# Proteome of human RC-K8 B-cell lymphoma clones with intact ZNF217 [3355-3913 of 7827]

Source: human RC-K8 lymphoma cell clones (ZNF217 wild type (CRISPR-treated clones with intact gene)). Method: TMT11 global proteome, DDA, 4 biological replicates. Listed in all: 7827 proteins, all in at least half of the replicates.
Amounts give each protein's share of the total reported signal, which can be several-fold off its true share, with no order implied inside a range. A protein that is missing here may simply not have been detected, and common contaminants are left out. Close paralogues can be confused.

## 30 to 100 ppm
gene	protein
AASDHPPT	L-aminoadipate-semialdehyde dehydrogenase-phosphopantetheinyl transferase
ABHD12	Lysophosphatidylserine lipase ABHD12
ABT1	Activator of basal transcription 1
ABTB2	Ankyrin repeat and BTB/POZ domain-containing protein 2
ACAD10	Acyl-CoA dehydrogenase family member 10
ACOT13	Acyl-coenzyme A thioesterase 13
ACTN3	Alpha-actinin-3
ACTR5	Actin-related protein 5
ACTR8	Actin-related protein 8
ACYP1	Acylphosphatase-1
ADD1	Alpha-adducin
ADO	2-aminoethanethiol dioxygenase
AGO1	Protein argonaute-1
AK4	Adenylate kinase 4, mitochondrial
AKAP10	A-kinase anchor protein 10, mitochondrial
AKT2	RAC-beta serine/threonine-protein kinase
ALDH16A1	Aldehyde dehydrogenase family 16 member A1
AMPD2	AMP deaminase 2
ANAPC4	Anaphase-promoting complex subunit 4
ANKRD12	Ankyrin repeat domain-containing protein 12
ANKRD28	Serine/threonine-protein phosphatase 6 regulatory ankyrin repeat subunit A
ANKRD52	Serine/threonine-protein phosphatase 6 regulatory ankyrin repeat subunit C
ANO6	Anoctamin-6
AP3M1	AP-3 complex subunit mu-1
AP3S1	AP-3 complex subunit sigma-1
APIP	Methylthioribulose-1-phosphate dehydratase
APLF	Aprataxin and PNK-like factor
ARB2A	Cotranscriptional regulator ARB2A
ARGLU1	Arginine and glutamate-rich protein 1
ARHGAP27	Rho GTPase-activating protein 27
ARIH2	E3 ubiquitin-protein ligase ARIH2
ARL6IP5	PRA1 family protein 3
ARMC1	Armadillo repeat-containing protein 1
ARMC8	Armadillo repeat-containing protein 8
ARPC4	Actin-related protein 2/3 complex subunit 4
ASF1B	Histone chaperone ASF1B
ATAD2B	ATPase family AAA domain-containing protein 2B
ATG2A	Autophagy-related protein 2 homolog A
ATP11B	Phospholipid-transporting ATPase IF
ATP8A1	Phospholipid-transporting ATPase IA
ATXN3	Ataxin-3
AUP1	Lipid droplet-regulating VLDL assembly factor AUP1
BAHD1	Bromo adjacent homology domain-containing 1 protein
BARD1	BRCA1-associated RING domain protein 1
BCAP29	B-cell receptor-associated protein 29
BCL10	B-cell lymphoma/leukemia 10
BOLA2	BolA-like protein 2
BORA	Protein aurora borealis
BRCA2	Breast cancer type 2 susceptibility protein
BRD2	Bromodomain-containing protein 2
BUD23	18S rRNA (guanine-N(7))-methyltransferase
C1orf50	Uncharacterized protein C1orf50
C3orf38	Uncharacterized protein C3orf38
C5orf22	UPF0489 protein C5orf22
CAMK1D	Calcium/calmodulin-dependent protein kinase type 1D
CAMSAP2	Calmodulin-regulated spectrin-associated protein 2
CARHSP1	Calcium-regulated heat-stable protein 1
CASC3	Protein CASC3
CCDC117	Coiled-coil domain-containing protein 117
CCDC174	Coiled-coil domain-containing protein 174
CCDC187	Coiled-coil domain-containing protein 187
CCNA2	Cyclin-A2
CCS	Copper chaperone for superoxide dismutase
CD44	CD44 antigen
CD59	CD59 glycoprotein
CDAN1	Codanin-1
CDC23	Cell division cycle protein 23 homolog
CDC26	Anaphase-promoting complex subunit CDC26
CDCA5	Sororin
CDK2	Cyclin-dependent kinase 2
CDK4	Cyclin-dependent kinase 4
CDK5	Cyclin-dependent kinase 5
CDK9	Cyclin-dependent kinase 9
CELF1	CUGBP Elav-like family member 1
CENPV	Centromere protein V
CHCHD4	Mitochondrial intermembrane space import and assembly protein 40
CHCHD5	Coiled-coil-helix-coiled-coil-helix domain-containing protein 5
CHD1L	Chromodomain-helicase-DNA-binding protein 1-like
CHEK1	Serine/threonine-protein kinase Chk1
CHEK2	Serine/threonine-protein kinase Chk2
CHMP2A	Charged multivesicular body protein 2a
CHMP2B	Charged multivesicular body protein 2b
CIAO3	Cytosolic iron-sulfur assembly component 3
CLCC1	Chloride channel CLIC-like protein 1
CNBP	CCHC-type zinc finger nucleic acid binding protein
CNOT2	CCR4-NOT transcription complex subunit 2
CNPY4	Protein canopy homolog 4
COA1	Cytochrome c oxidase assembly factor 1 homolog
COG6	Conserved oligomeric Golgi complex subunit 6
COG8	Conserved oligomeric Golgi complex subunit 8
COMMD3-BMI1	Polycomb complex protein BMI-1
COMMD6	COMM domain-containing protein 6
COMMD8	COMM domain-containing protein 8
COQ3	Ubiquinone biosynthesis O-methyltransferase, mitochondrial
COQ8A	Atypical kinase COQ8A, mitochondrial
COX6C	Cytochrome c oxidase subunit 6C
CPPED1	Serine/threonine-protein phosphatase CPPED1
CRK	Adapter molecule crk
CRTAP	Cartilage-associated protein
CSNK1G1	Casein kinase I isoform gamma-1
CSNK2A2	Casein kinase II subunit alpha'
CSPP1	Centrosome and spindle pole-associated protein 1
CSTF2	Cleavage stimulation factor subunit 2
CXXC1	CXXC-type zinc finger protein 1
CYLD	Ubiquitin carboxyl-terminal hydrolase CYLD
DAG1	Dystroglycan 1
DBR1	Lariat debranching enzyme
DCAF5	DDB1- and CUL4-associated factor 5
DDHD2	Triacylglycerol hydrolase DDHD2
DDX49	Probable ATP-dependent RNA helicase DDX49
DEPDC5	GATOR1 complex protein DEPDC5
DGCR8	Microprocessor complex subunit DGCR8
DGKH	Diacylglycerol kinase eta
DGLUCY	D-glutamate cyclase, mitochondrial
DHPS	Deoxyhypusine synthase
DHRS1	Dehydrogenase/reductase SDR family member 1
DHRS11	Dehydrogenase/reductase SDR family member 11
DNAJB14	DnaJ homolog subfamily B member 14
DNAJC5	DnaJ homolog subfamily C member 5
DNASE2	Deoxyribonuclease-2-alpha
DOCK8	Dedicator of cytokinesis protein 8
DOCK9	Dedicator of cytokinesis protein 9
DPH1	2-(3-amino-3-carboxypropyl)histidine synthase subunit 1
DPH2	2-(3-amino-3-carboxypropyl)histidine synthase subunit 2
DPY30	Protein dpy-30 homolog
DSN1	Kinetochore-associated protein DSN1 homolog
DSTN	Destrin
DYNC2I1	Cytoplasmic dynein 2 intermediate chain 1
DYNLRB1	Dynein light chain roadblock-type 1
ECT2	Protein ECT2
EED	Polycomb protein EED
EEF2K	Eukaryotic elongation factor 2 kinase
EIF1AD	Probable RNA-binding protein EIF1AD
EIF2AK1	Eukaryotic translation initiation factor 2-alpha kinase 1
EIF6	Eukaryotic translation initiation factor 6
ELL2	RNA polymerase II elongation factor ELL2
ELP2	Elongator complex protein 2
EMC2	ER membrane protein complex subunit 2
EMC7	Endoplasmic reticulum membrane protein complex subunit 7
ENDOD1	Endonuclease domain-containing 1 protein
EPN1	Epsin-1
ERI1	3'-5' exoribonuclease 1
ERLEC1	Endoplasmic reticulum lectin 1
ESCO1	N-acetyltransferase ESCO1
EXOSC6	Exosome complex component MTR3
F11R	Junctional adhesion molecule A
FAM193A	Protein FAM193A
FAM76B	Protein FAM76B
FAM83H	Protein FAM83H
FAM98A	Protein FAM98A
FANCD2	Fanconi anemia group D2 protein
FASTKD1	FAST kinase domain-containing protein 1, mitochondrial
FBXL18	F-box/LRR-repeat protein 18
FBXO22	F-box only protein 22
FDX1	Adrenodoxin, mitochondrial
FHL2	Four and a half LIM domains protein 2
FLYWCH2	FLYWCH family member 2
FMR1	Fragile X messenger ribonucleoprotein 1
FN1	Fibronectin
FOCAD	Focadhesin
FOXK2	Forkhead box protein K2
FRA10AC1	Protein FRA10AC1
GAA	Lysosomal alpha-glucosidase
GABARAP/GABARAPL1	Gamma-aminobutyric acid receptor-associated protein
GATB	Glutamyl-tRNA(Gln) amidotransferase subunit B, mitochondrial
GIGYF1	GRB10-interacting GYF protein 1
GINS2	DNA replication complex GINS protein PSF2
GLB1	Beta-galactosidase
GLRX5	Glutaredoxin-related protein 5, mitochondrial
GMFB	Glia maturation factor beta
GMPR2	GMP reductase 2
GNAI3	Guanine nucleotide-binding protein G(i) subunit alpha-3
GNB1L	Guanine nucleotide-binding protein subunit beta-like protein 1
GNPTAB	N-acetylglucosamine-1-phosphotransferase subunits alpha/beta
GPAT4	Glycerol-3-phosphate acyltransferase 4
GPATCH11	G patch domain-containing protein 11
GPX4	Phospholipid hydroperoxide glutathione peroxidase GPX4
GRAMD1B	Protein Aster-B
GSDMD	Gasdermin-D
GSDME	Gasdermin-E
GSTCD	Glutathione S-transferase C-terminal domain-containing protein
GTF3C2	General transcription factor 3C polypeptide 2
GTF3C3	General transcription factor 3C polypeptide 3
GTPBP3	5-taurinomethyluridine-[tRNA] synthase subunit GTPB3, mitochondrial
GTPBP6	Putative GTP-binding protein 6
GUF1	Translation factor GUF1, mitochondrial
GUSB	Beta-glucuronidase
H3C1/H3C15/H3-4/…	Histone H3.1
HARS2	Histidine--tRNA ligase, mitochondrial
HELZ	Probable helicase with zinc finger domain
HERC4	Probable E3 ubiquitin-protein ligase HERC4
HIRA	Protein HIRA
HJURP	Holliday junction recognition protein
HLA-E	HLA class I histocompatibility antigen, alpha chain E
HMG20A	High mobility group protein 20A
HPF1	Histone PARylation factor 1
HSD17B8	(3R)-3-hydroxyacyl-CoA dehydrogenase
HSF1	Heat shock factor protein 1
HSPB1	Heat shock protein beta-1
HTRA2	Serine protease HTRA2, mitochondrial
HYCC1	Hyccin
ICAM2	Intercellular adhesion molecule 2
IFIT1	Antiviral innate immune response effector IFIT1
IFIT3	Interferon-induced protein with tetratricopeptide repeats 3
IFT25	Intraflagellar transport protein 25 homolog
ING5	Inhibitor of growth protein 5
INO80	Chromatin-remodeling ATPase INO80
INTS12	Integrator complex subunit 12
INTS2	Integrator complex subunit 2
INTS7	Integrator complex subunit 7
IPO11	Importin-11
IRF3	Interferon regulatory factor 3
ISCA2	Iron-sulfur cluster assembly 2 homolog, mitochondrial
ISCU	Iron-sulfur cluster assembly enzyme ISCU
JADE2	E3 ubiquitin-protein ligase Jade-2
JMJD6	Bifunctional arginine demethylase and lysyl-hydroxylase JMJD6
KANSL1	KAT8 regulatory NSL complex subunit 1
KAT14	Cysteine-rich protein 2-binding protein
KAT2A	Histone acetyltransferase KAT2A
KAT7	Histone acetyltransferase KAT7
KATNB1	Katanin p80 WD40 repeat-containing subunit B1
KDM1B	Lysine-specific histone demethylase 2
KDM2A	Lysine-specific demethylase 2A
KEAP1	Kelch-like ECH-associated protein 1
KIF13B	Kinesin-like protein KIF13B
KIF14	Kinesin-like protein KIF14
KIF21B	Kinesin-like protein KIF21B
KIF26B	Kinesin-like protein KIF26B
KIN	DNA/RNA-binding protein KIN17
KLC4	Kinesin light chain 4
KLHDC4	Kelch domain-containing protein 4
KNSTRN	Small kinetochore-associated protein
KPNA1	Importin subunit alpha-5
KYAT3	Kynurenine--oxoglutarate transaminase 3
LAMTOR5	Ragulator complex protein LAMTOR5
LEMD2	LEM domain-containing protein 2
LEO1	RNA polymerase-associated protein LEO1
LIN54	Protein lin-54 homolog
LPXN	Leupaxin
LRPAP1	Alpha-2-macroglobulin receptor-associated protein
LRR1	Leucine-rich repeat protein 1
LRRC32	Transforming growth factor beta activator LRRC32
MAEA	E3 ubiquitin-protein transferase MAEA
MAP2K4	Dual specificity mitogen-activated protein kinase kinase 4
MAPK8	Mitogen-activated protein kinase 8
MARF1	Meiosis regulator and mRNA stability factor 1
MASTL	Serine/threonine-protein kinase greatwall
MAZ	Myc-associated zinc finger protein
MBLAC2	Acyl-coenzyme A thioesterase MBLAC2
MDP1	Magnesium-dependent phosphatase 1
MEAF6	Chromatin modification-related protein MEAF6
MEAK7	MTOR-associated protein MEAK7
MED10	Mediator of RNA polymerase II transcription subunit 10
MED14	Mediator of RNA polymerase II transcription subunit 14
MED8	Mediator of RNA polymerase II transcription subunit 8
MEF2D	Myocyte-specific enhancer factor 2D
MESD	LRP chaperone MESD
METTL2B	tRNA N(3)-cytidine methyltransferase METTL2B
METTL5	rRNA N(6)-adenosine-methyltransferase METTL5
MFF	Mitochondrial fission factor
Mgu	Uroporphyrinogen-III synthase
MIF	Macrophage migration inhibitory factor
MMTAG2	Multiple myeloma tumor-associated protein 2
MND1	Meiotic nuclear division protein 1 homolog
MOB1A	MOB kinase activator 1A
MRPL17	Large ribosomal subunit protein bL17m
MRPL23	Large ribosomal subunit protein uL23m
MRPL30	Large ribosomal subunit protein uL30m
MRPL35	Large ribosomal subunit protein bL35m
MRPL4	Large ribosomal subunit protein uL4m
MRPL43	Large ribosomal subunit protein mL43
MRPL44	Large ribosomal subunit protein mL44
MRPS12	Small ribosomal subunit protein uS12m
MRPS15	Small ribosomal subunit protein uS15m
MRPS16	Small ribosomal subunit protein bS16m
MRPS18A	Large ribosomal subunit protein mL66
MRPS18B	Small ribosomal subunit protein mS40
MRPS34	Small ribosomal subunit protein mS34
MRTFA	Myocardin-related transcription factor A
MS4A1	B-lymphocyte antigen CD20
MTM1	Myotubularin
MTMR1	Phosphatidylinositol-3-phosphate phosphatase MTMR1
MTX1	Metaxin-1
MYDGF	Myeloid-derived growth factor
MYO9A	Unconventional myosin-IXa
NAA16	N-alpha-acetyltransferase 16, NatA auxiliary subunit
NAA40	N-alpha-acetyltransferase 40
NBEAL2	Neurobeachin-like protein 2
NCEH1	Neutral cholesterol ester hydrolase 1
NDUFA12	NADH dehydrogenase [ubiquinone] 1 alpha subcomplex subunit 12
NDUFAF5	Arginine-hydroxylase NDUFAF5, mitochondrial
NDUFB3	NADH dehydrogenase [ubiquinone] 1 beta subcomplex subunit 3
NDUFB5	NADH dehydrogenase [ubiquinone] 1 beta subcomplex subunit 5, mitochondrial
NDUFB9	NADH dehydrogenase [ubiquinone] 1 beta subcomplex subunit 9
NDUFS7	NADH dehydrogenase [ubiquinone] iron-sulfur protein 7, mitochondrial
NEDD4	E3 ubiquitin-protein ligase NEDD4
NELFB	Negative elongation factor B
NELFCD	Negative elongation factor C/D
NEURL4	Neuralized-like protein 4
NFATC3	Nuclear factor of activated T-cells, cytoplasmic 3
NFKBIB	NF-kappa-B inhibitor beta
NFKBIE	NF-kappa-B inhibitor epsilon
NFU1	NFU1 iron-sulfur cluster scaffold homolog, mitochondrial
NKAP	NF-kappa-B-activating protein
NLE1	Notchless protein homolog 1
NLRP11	NACHT, LRR and PYD domains-containing protein 11
NOB1	RNA-binding protein NOB1
NOP10	H/ACA ribonucleoprotein complex subunit 3
NRAS	GTPase NRas
NRBP1	Nuclear receptor-binding protein
NRDE2	Nuclear exosome regulator NRDE2
NRF1	Nuclear respiratory factor 1
NSL1	Kinetochore-associated protein NSL1 homolog
NSUN6	tRNA (cytosine(72)-C(5))-methyltransferase NSUN6
NT5C2	Cytosolic purine 5'-nucleotidase
NTPCR	Cancer-related nucleoside-triphosphatase
NUFIP1	FMR1-interacting protein NUFIP1
NUMB	Protein numb homolog
NUP35	Nucleoporin NUP35
NUP42	Nucleoporin NUP42
NXT2	NTF2-related export protein 2
OAS2	2'-5'-oligoadenylate synthase 2
OCIAD1	OCIA domain-containing protein 1
OCIAD2	OCIA domain-containing protein 2
ODR4	Protein odr-4 homolog
ORC6	Origin recognition complex subunit 6
OSBPL2	Oxysterol-binding protein-related protein 2
OSGEPL1	tRNA N6-adenosine threonylcarbamoyltransferase, mitochondrial
OTUD5	OTU domain-containing protein 5
OXA1L	Mitochondrial inner membrane protein OXA1L
P2RX7	P2X purinoceptor 7
P3H1	Prolyl 3-hydroxylase 1
PAAT	ATPase PAAT
PANK2	Pantothenate kinase 2, mitochondrial
PAPOLG	Poly(A) polymerase gamma
PAXX	Protein PAXX
PCID2	PCI domain-containing protein 2
PDCD2	Programmed cell death protein 2
PDE4DIP	Myomegalin
PDPK1/PDPK2P	3-phosphoinositide-dependent protein kinase 1
PEX1	Peroxisomal ATPase PEX1
PFKL	ATP-dependent 6-phosphofructokinase, liver type
PGM3	Phosphoacetylglucosamine mutase
PHC3	Polyhomeotic-like protein 3
PHF23	PHD finger protein 23
PHF8	Histone lysine demethylase PHF8
PHKG2	Phosphorylase b kinase gamma catalytic chain, liver/testis isoform
PIAS2	E3 SUMO-protein ligase PIAS2
PIGS	GPI-anchor transamidase component PIGS
PIK3C2B	Phosphatidylinositol 4-phosphate 3-kinase C2 domain-containing subunit beta
PIK3CA	Phosphatidylinositol 4,5-bisphosphate 3-kinase catalytic subunit alpha isoform
PIN4	Peptidyl-prolyl cis-trans isomerase NIMA-interacting 4
PLCD3	1-phosphatidylinositol 4,5-bisphosphate phosphodiesterase delta-3
PLEKHA2	Pleckstrin homology domain-containing family A member 2
PLEKHO2	Pleckstrin homology domain-containing family O member 2
PLK1	Serine/threonine-protein kinase PLK1
PLS1	Plastin-1
PLXNC1	Plexin-C1
PODXL	Podocalyxin
POLR1D	Protein POLR1D, isoform 2
POLR2E	DNA-directed RNA polymerases I, II, and III subunit RPABC1
POLR3C	DNA-directed RNA polymerase III subunit RPC3
PON2	Serum paraoxonase/arylesterase 2
PPCDC	Phosphopantothenoylcysteine decarboxylase
PPIG	Peptidyl-prolyl cis-trans isomerase G
PPIL3	Peptidyl-prolyl cis-trans isomerase-like 3
PPM1F	Protein phosphatase 1F
PPM1H	Protein phosphatase 1H
PPP2R2D	Serine/threonine-protein phosphatase 2A 55 kDa regulatory subunit B delta isoform
PRAG1	Inactive tyrosine-protein kinase PRAG1
PRCC	Proline-rich protein PRCC
PRKAR1B	cAMP-dependent protein kinase type I-beta regulatory subunit
PRPF39	Pre-mRNA-processing factor 39
PSD4	PH and SEC7 domain-containing protein 4
PSMB1	Proteasome subunit beta type-1
PSMB3	Proteasome subunit beta type-3
PSMB5	Proteasome subunit beta type-5
PSMB6	Proteasome subunit beta type-6
PSMB9	Proteasome subunit beta type-9
PSMD8	26S proteasome non-ATPase regulatory subunit 8
PTGES3	Prostaglandin E synthase 3
PUS3	tRNA pseudouridine(38/39) synthase
PWWP2A	PWWP domain-containing protein 2A
R3HDM1	R3H domain-containing protein 1
RAB5C	Ras-related protein Rab-5C
RAD18	E3 ubiquitin-protein ligase RAD18
RAD23A	UV excision repair protein RAD23 homolog A
RAF1	RAF proto-oncogene serine/threonine-protein kinase
RALBP1	RalA-binding protein 1
RANBP10	Ran-binding protein 10
RANBP6	Ran-binding protein 6
RBBP8	DNA endonuclease RBBP8
RBCK1	RanBP-type and C3HC4-type zinc finger-containing protein 1
RBM15B	Putative RNA-binding protein 15B
RBM41	RNA-binding protein 41
RBPJ	Recombining binding protein suppressor of hairless
REPS2	RalBP1-associated Eps domain-containing protein 2
RFX7	DNA-binding protein RFX7
RIC8A	Chaperone Ric-8A
RICTOR	Rapamycin-insensitive companion of mTOR
RIDA	2-iminobutanoate/2-iminopropanoate deaminase
RING1	E3 ubiquitin-protein ligase RING1
RIOK3	Serine/threonine-protein kinase RIO3
RIPK3	Receptor-interacting serine/threonine-protein kinase 3
RMC1	Regulator of MON1-CCZ1 complex
RNF113A	E3 ubiquitin-protein ligase RNF113A
RNF169	E3 ubiquitin-protein ligase RNF169
ROBO1	Roundabout homolog 1
RPIA	Ribose-5-phosphate isomerase
RPL22	Large ribosomal subunit protein eL22
RPL27A	Large ribosomal subunit protein uL15
RPL37A	Large ribosomal subunit protein eL43
RPS29	Small ribosomal subunit protein uS14
RPTOR	Regulatory-associated protein of mTOR
RPUSD3	Mitochondrial mRNA pseudouridine synthase RPUSD3
RRN3	RNA polymerase I-specific transcription initiation factor RRN3
RSRC2	Arginine/serine-rich coiled-coil protein 2
RSU1	Ras suppressor protein 1
RTN4IP1	NAD(P)H oxidoreductase RTN4IP1, mitochondrial
RXRB	Retinoic acid receptor RXR-beta
SAMD1	Sterile alpha motif domain-containing protein 1
SCAMP4	Secretory carrier-associated membrane protein 4
SDE2	Splicing regulator SDE2
SDF2	Stromal cell-derived factor 2
SDHAF2	Succinate dehydrogenase assembly factor 2, mitochondrial
SEC11C	Signal peptidase complex catalytic subunit SEC11C
SECISBP2L	Selenocysteine insertion sequence-binding protein 2-like
SEMA7A	Semaphorin-7A
SENP1	Sentrin-specific protease 1
SENP3	Sentrin-specific protease 3
SENP6	Sentrin-specific protease 6
SEPHS2	Selenide, water dikinase 2
SEPTIN6	Septin-6
SERPINB8	Serpin B8
SHC1	SHC-transforming protein 1
SHOC2	Leucine-rich repeat protein SHOC-2
SIGLEC5/SIGLEC14	Sialic acid-binding Ig-like lectin 5
SKP2	S-phase kinase-associated protein 2
SLBP	Histone RNA hairpin-binding protein
SLC4A2	Anion exchange protein 2
SLC4A7	Sodium bicarbonate cotransporter 3
SLC7A1	High affinity cationic amino acid transporter 1
SLFN5	Schlafen family member 5
SLIT1	Slit homolog 1 protein
SLX9	Ribosome biogenesis protein SLX9 homolog
SMAD2	Mothers against decapentaplegic homolog 2
SMAP1	Stromal membrane-associated protein 1
SMAP2	Stromal membrane-associated protein 2
SMARCAL1	SWI/SNF-related matrix-associated actin-dependent regulator of chromatin subfamily A-like protein 1
SMG6	Telomerase-binding protein EST1A
SMPD4	Sphingomyelin phosphodiesterase 4
SMYD4	Protein-lysine N-methyltransferase SMYD4
SNTB1	Beta-1-syntrophin
SNX29	Sorting nexin-29
SOAT1	Sterol O-acyltransferase 1
SP1	Transcription factor Sp1
SPC25	Kinetochore protein Spc25
SPG11	Spatacsin
SRC	Proto-oncogene tyrosine-protein kinase Src
SREK1	Splicing regulatory glutamine/lysine-rich protein 1
SRGAP1	SLIT-ROBO Rho GTPase-activating protein 1
SRR	Serine racemase
STAG1	Cohesin subunit SA-1
STIM2	Stromal interaction molecule 2
STRN4	Striatin-4
STS	Steryl-sulfatase
STUB1	E3 ubiquitin-protein ligase CHIP
STX16	Syntaxin-16
SUN2	SUN domain-containing protein 2
SYNE3	Nesprin-3
TACO1	Translational activator of cytochrome c oxidase 1
TAF8	Transcription initiation factor TFIID subunit 8
TAP1	Antigen peptide transporter 1
TBC1D23	TBC1 domain family member 23
TBC1D2B	TBC1 domain family member 2B
TBCC	Tubulin-specific chaperone C
TBCD	Tubulin-specific chaperone D
TCAF2	TRPM8 channel-associated factor 2
TCF25	Ribosome quality control complex subunit TCF25
TEFM	Transcription elongation factor, mitochondrial
TELO2	Telomere length regulation protein TEL2 homolog
TENT4B	Terminal nucleotidyltransferase 4B
TEP1	Telomerase protein component 1
TESC	Calcineurin B homologous protein 3
THEM4	Acyl-coenzyme A thioesterase THEM4
THG1L	Probable tRNA(His) guanylyltransferase
TIMM9	Mitochondrial import inner membrane translocase subunit Tim9
TJAP1	Tight junction-associated protein 1
TJP2	Tight junction protein 2
TLN2	Talin-2
TMED8	Protein TMED8
TMEM165	Putative divalent cation/proton antiporter TMEM165
TMEM209	Transmembrane protein 209
TMEM30A	Cell cycle control protein 50A
TMX2	Thioredoxin-related transmembrane protein 2
TNFRSF10A	Tumor necrosis factor receptor superfamily member 10A
TOP3A	DNA topoisomerase 3-alpha
TP53BP2	Apoptosis-stimulating of p53 protein 2
TP63	Tumor protein 63
TPM1	Tropomyosin alpha-1 chain
TPRKB	EKC/KEOPS complex subunit TPRKB
TRADD	Tumor necrosis factor receptor type 1-associated DEATH domain protein
TRAPPC10	Trafficking protein particle complex subunit 10
TRAPPC11	Trafficking protein particle complex subunit 11
TRAPPC12	Trafficking protein particle complex subunit 12
TRIM21	E3 ubiquitin-protein ligase TRIM21
TRMT10A	tRNA methyltransferase 10 homolog A
TRMU	Mitochondrial tRNA-specific 2-thiouridylase 1
TRPM7	Transient receptor potential cation channel subfamily M member 7
TTC19	Tetratricopeptide repeat protein 19, mitochondrial
TTC7A	Tetratricopeptide repeat protein 7A
TTC9C	Tetratricopeptide repeat protein 9C
TTI1	TELO2-interacting protein 1 homolog
TXNRD2	Thioredoxin reductase 2, mitochondrial
UAP1	UDP-N-acetylhexosamine pyrophosphorylase
UBE2A	Ubiquitin-conjugating enzyme E2 A
UBE3C	Ubiquitin-protein ligase E3C
UFC1	Ubiquitin-fold modifier-conjugating enzyme 1
UNC119	Protein unc-119 homolog A
URGCP	Up-regulator of cell proliferation
URI1	Unconventional prefoldin RPB5 interactor 1
USP25	Ubiquitin carboxyl-terminal hydrolase 25
USP28	Ubiquitin carboxyl-terminal hydrolase 28
UTP11	Probable U3 small nucleolar RNA-associated protein 11
VAMP7	Vesicle-associated membrane protein 7
VEZT	Vezatin
VPS13B	Intermembrane lipid transfer protein VPS13B
VPS28	Vacuolar protein sorting-associated protein 28 homolog
VPS37A	Vacuolar protein sorting-associated protein 37A
VPS39	Vam6/Vps39-like protein
VPS8	Vacuolar protein sorting-associated protein 8 homolog
VRK3	Serine/threonine-protein kinase VRK3
VTI1B	Vesicle transport through interaction with t-SNAREs homolog 1B
WDFY1	WD repeat and FYVE domain-containing protein 1
WDR26	WD repeat-containing protein 26
WDR59	GATOR2 complex protein WDR59
WDR74	WD repeat-containing protein 74
WDR76	WD repeat-containing protein 76
WDR82	WD repeat-containing protein 82
WIPF1	WAS/WASL-interacting protein family member 1
XPNPEP3	Xaa-Pro aminopeptidase 3
XPO4	Exportin-4
YEATS4	YEATS domain-containing protein 4
YTHDF2	YTH domain-containing family protein 2
ZBTB32	Zinc finger and BTB domain-containing protein 32
ZC3H8	Zinc finger CCCH domain-containing protein 8
ZCCHC3	Zinc finger CCHC domain-containing protein 3
ZDHHC5	Palmitoyltransferase ZDHHC5
ZEB1	Zinc finger E-box-binding homeobox 1
ZFYVE26	Zinc finger FYVE domain-containing protein 26
ZNF185	Zinc finger protein 185
ZNF316	Zinc finger protein 316
ZNF592	Zinc finger protein 592
ZNF654	Zinc finger protein 654
ZNF768	Zinc finger protein 768
ZNF787	Zinc finger protein 787
ZNG1A/ZNG1C/ZNG1E/…	Zinc-regulated GTPase metalloprotein activator 1A
ZSWIM8	Zinc finger SWIM domain-containing protein 8
ZWINT	Outer kinetochore KNL1 complex subunit ZWINT